Title: Caenorhabditis elegans CELE_F26E4.6 – Cytochrome c oxidase polypeptide VIIc

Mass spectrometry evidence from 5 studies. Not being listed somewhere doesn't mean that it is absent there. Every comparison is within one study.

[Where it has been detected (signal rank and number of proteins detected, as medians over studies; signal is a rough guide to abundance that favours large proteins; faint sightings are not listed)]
- dauer larva	no. 910 of 3100 (1 study)
- whole body	no. 1300 of 5100 (3 studies, 1100 to 1400)
- larva	no. 2100 of 3300 (1 study)

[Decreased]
- whole L1 larvae of Caenorhabditis elegans (wild type N2); UV-B (60 mJ/cm2, 6 h) vs mock treatment: 2x (n=5)
- whole L1 larvae of Caenorhabditis elegans lin-52(n771) mutants; UV-B (60 mJ/cm2, 6 h) vs mock treatment: 2.1x (n=5)
- whole daf-2(e1370) mutant Caenorhabditis elegans larvae; L3 larvae (exiting dauer) vs dauer larvae: 9.2x (n=3)
- whole adult C. elegans worms; day 5 vs day 1 of adulthood, wild type: 3.2x (n=4)